**Def6 DEF6 guanine nucleotide exchange factor, Rattus norvegicus**

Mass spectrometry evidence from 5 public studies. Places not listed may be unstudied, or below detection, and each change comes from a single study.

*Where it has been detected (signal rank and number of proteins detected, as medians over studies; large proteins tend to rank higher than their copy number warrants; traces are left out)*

thymus: no. 1500 of 3800 (1 study)
bone marrow mesenchymal stromal cells: no. 2600 of 7300 (1 study)
spinal cord: no. 3400 of 7100 (1 study)
cultured neuronal cells: no. 3500 of 6300 (1 study)
NR8383 cells: no. 3800 of 6000 (1 study)